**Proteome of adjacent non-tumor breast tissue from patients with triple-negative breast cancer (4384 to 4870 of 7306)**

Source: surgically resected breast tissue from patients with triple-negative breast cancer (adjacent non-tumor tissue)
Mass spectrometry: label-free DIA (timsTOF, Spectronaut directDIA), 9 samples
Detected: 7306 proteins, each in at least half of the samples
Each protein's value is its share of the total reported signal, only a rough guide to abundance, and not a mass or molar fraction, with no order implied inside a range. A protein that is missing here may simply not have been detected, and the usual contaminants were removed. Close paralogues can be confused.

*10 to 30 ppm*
A0A1W6IYJ4, N90-VRC38.03 light chain variable region
A0A499FJL5, Long-chain-fatty-acid--CoA ligase
A0A5C2FTR7, IGL c229_light_IGKV1-12_IGKJ3
A0A5C2FWX2, IGL c620_light_IGLV1-44_IGLJ3
A0A5C2FZ24, IGL c2149_light_IGKV3D-7_IGKJ1
A0A5C2FZX0, IGL c2511_light_IGKV3-11_IGKJ1
A0A5C2G118, IGL c2822_light_IGLV3-21_IGLJ2
A0A5C2G3Z0, IGL c4011_light_IGKV1D-13_IGKJ3
A0A5C2G7D9, IGH c522_heavy__IGHV5-51_IGHD3-10_IGHJ6
A0A5C2G8M3, IGH + IGL c144_heavy_IGHV3-21_IGHD4-17_IGHJ4
A0A5C2GE85, IG c842_heavy_IGHV3-23_IGHD3-9_IGHJ6
A0A5C2GEF2, IGH + IGL c500_light_IGKV3-20_IGKJ1
A0A5C2GG81, IG c542_heavy_IGHV3-53_IGHD3-10_IGHJ6
A0A5C2GH86, IG c876_heavy_IGHV3-49_IGHD2-15_IGHJ4
A0A5C2GL27, IG c232_heavy_IGHV3-15_IGHD1-1_IGHJ5
A0A5C2GM81, IG c466_heavy_IGHV4-59B_IGHD3-3_IGHJ6
A0A5C2GPI1, IG c382_heavy_IGHV4-39_IGHD3-16_IGHJ3
A0A7S5BYI8, IGH c533_heavy_IGHV3-20_IGHD3-22_IGHJ6
A0A7S5C0D4, IGH c186_heavy_IGHV5-51_IGHD4-17_IGHJ4
A0A7S5C614, IGH c2575_heavy_IGHV3-9_IGHD6-13_IGHJ3
A0A7S5EW23, IGH c2940_heavy_IGHV1-24_IGHD2-2_IGHJ6
A0A7S5EWT1, IGH c2462_heavy_IGHV3-23_IGHD6-19_IGHJ6
A1KY36, Cell proliferation-inducing protein 41
A8K6D3, Beta-mannosidase
AAMP
AARS2
ABAT
ABCA6
ABCC1
ABRAXAS2
ACON
ACOX3
AFAP1
AFG1L
AFG2A
AFG2B
AGPAT3
ALDH3B1
ALG11
ALOX15B
AMPD3
ANTXR1
AP1G2
ARFGAP1
ARFGEF1
ARHGAP18
ARHGAP35
ARHGEF12
ARHGEF17
ARHGEF40
ARID1A
ARL15
ARRDC1
ARSB
ATG9A
ATPAF2
ATXN3
B0FTY2, NudC domain-containing protein 3
B2R8G6, peptidylprolyl isomerase
B3GALT6
B3GAT3
B3KNH5, cDNA FLJ14622 fis, clone NT2RP2000147, highly similar to Adaptor-related protein complex 1 mu-1 subunit
B4DMI7, Endosome/lysosome-associated apoptosis and autophagy regulator 1
B4DPV7, Cysteine--tRNA ligase, cytoplasmic
B7Z6C9, Transmembrane 9 superfamily member
BCAR1
BCCIP
BECN1
BIN3
BLOC1S3
BTF3
C12orf57
C1orf198
C1QTNF3
C2CD2
C2CD5
CA12
CALCOCO2
CAMP
CASP7
CBL
CCNY
CD2BP2
CDC16
CDK11B
CDK4
CDV3
CEMIP2
CEP44
CERS2
CERS4
CETP
CFP
CHCHD2
CHD3
CHM
CHMP5
CLIP1
CLPB
CLSTN3
CMPK2
CNOT10
CNOT7
COG2
COG6
COL4A6
COMMD7
COMTD1
CPNE8
CREB1
CRELD1
CRISP3
CRMP1
CRYBG1
CRYZL1
CTBS
CTPS1
CTR9
CTSF
CUTC
CWF19L1
CXorf38
DAAM1
DAAM2
DBR1
DDX47
DDX51
DECR2
DENND2B
DHODH
DIDO1
DIMT1
DIS3
DNAJC19
DOCK9
DOHH
DOK3
DPF2
DPP9
DST
EDF1
EEF2K
EHHADH
ELOVL5
EMC10
EMC4
ENOSF1
ENPP2
ERGIC3
ERMP1
ETV6
EXOC5
EXOSC9
EXTL2
F11
F5
FAM114A2
FAM234A
FBXO4
FCGR2B
FMNL1
FSTL1
FTSJ3
FUT11
FZD7
GALNT1
GALNT7
GATM
GEMIN5
GFAP
GGA1
GGPS1
GID8
GIMAP1-GIMAP5
GIMAP8
GIPC1
GNPNAT1
GSK3A
GSKIP
GSTM5
GTF2A1
GTF3C1
GTPBP1
HAPLN3
HARS2
HCK
HECTD1
HGH1
HIKESHI
HIP1R
HLCS
HPF1
HPGDS
HSD11B1
HSDL1
HSPA13
HSPA4L
HYPK
IDI1
IL33
IMP3
IMPACT
INTS11
IQSEC2
IRF2BP1
ISCU
ITGAX
ITGB6
KANK3
KDM1A
KIAA1033
KIF2A
LACTB
LANCL2
LCP2
LDB3
LDHD
LEMD3
LIMCH1
LIPA
LLGL2
LRCH4
LRRC8A
LSG1
LSM12
LSM14A
LUC7L
MAIP1
MAP2K4
MAP7D1
MAPRE2
MARCKSL1
MCM2
MCM5
MCRIP1
MCU
MECR
MED20
MFSD1
MICAL1
MICOS13
MINDY3
MOCS1
MOCS2
MOCS3
MPZL1
MROH1
MRPL21
MRPL23
MRPL24
MRPL41
MRPL44
MRPL47
MRPL50
MRPS24
MRPS26
MRPS33
MTA3
MTMR1
MTX2
MVK
MX2
MYO5A
MZT2B/MZT2A
NAA10
NAA25
NAALADL2
NADSYN1
ND1
ND5
NECTIN4
NELFB
NEMF
NEU1
NFASC
NFIA
NFKB2
NHLRC3
NMT2
NOC3L
NOLC1
NOP10
NOP2
NOSTRIN
NOTCH3
NPC1
NSUN2
NSUN4
NUDT11
NUDT19
NUDT9
NUMB
OAS2
OTULIN
OXR1
PACSIN3
PAK1IP1
PCK1
PCMTD1
PCOLCE2
PDCL
PDGFRL
PDK4
PELP1
PHF5A
PIGS
PIP5K1A
PKP1
PKP2
PLA2G4A
PLEKHA2
PLXNB1
PNPT1
POGLUT1
POLR2A
POLR2H
PPAT
PPIG
PPOX
PPP1R12C
PPP4R3A
PRKD2
PROCR
PRPF38A
PRTFDC1
PRXL2B
PSMG1
PTN
PTPN12
PTPRF
PTPRJ
PTPRS
PWP2
Q4VC00, Alpha-mannosidase
Q59FT7, TGF-beta-activated kinase 1 and MAP3K7-binding protein 1
Q6FG44, Voltage-gated potassium channel subunit beta-2
Q6ICS0, Annexin
Q7Z5C0, Low-density lipoprotein receptor-related protein 2
RAB11FIP5
RAB30
RAB3GAP1
RAB3IL1
RABGAP1L
RABGGTB
RAC3
RAVER1
RBKS
RBM5
RBPJ
RDH13
RFC4
RHBDD3
RNF123
RNF14
RNF31
RPP30
RPRD2
RPS6KA4
RPTOR
S1PR1
S1PR2
S6C4R2, IgG H chain
SARDH
SARM1
SAT2
SCARA5
SCIN
SCLY
SCYL2
SDF2L1
SDR39U1
SEC14L4
SEC23B
SEH1L
SELENOI
SELENOO
SELENOT
SEPHS2
SH3D19
SHC1
SHOC2
SHPK
SIL1
SIN3A
SLC12A7
SLC1A1
SLC1A3
SLC25A10
SLC25A40
SLC27A2
SLC27A3
SLC5A6
SLC67A1
SMAD2
SMAD4
SMAP1
SMARCA4
SMARCA5
SMARCB1
SMG8
SMPD4
SNAP25
SNAP47
SNW1
SNX15
SNX33
SPAG7
SPECC1
SPG21
SPIN1
SPON2
SRP54
SRPK2
SRRM1
STAT6
STAU1
STX11
STX5
SUPT4H1
SUPV3L1
SVEP1
TBC1D22A
TBCE
TBCEL
TBRG4
TCIRG1
TCN1
TGFB1
THOC3
TIMM21
TIMP2
TLE3
TMED8
TMEM147
TMEM14C
TMEM245
TNPO3
TNS2
TOM1L1
TOR2A
TP53I11
TPK1
TPMT
TRAPPC8
TRMT10C
TSPAN15
TTC28
TTC7A
TTC7B
TXNDC9
UBE2H
UBE2J1
UBE2O
UBE3C
UBFD1
UBL3
UBQLN4
UPF2
UPRT
UQCC2
USF1
USP11
USP24
UXT
VAV1
VMP1
VNN2
WAS
WDR18
WDR45
WDR48
WIPI2
WNK1
XRCC1
XYLB
YARS2
YES1
YIPF3
YME1L1
YRDC
YTHDC1
ZBTB20
ZBTB8OS
ZC3H11A
ZC3HC1
ZNF638
ZNG1F/ZNG1C/ZNG1E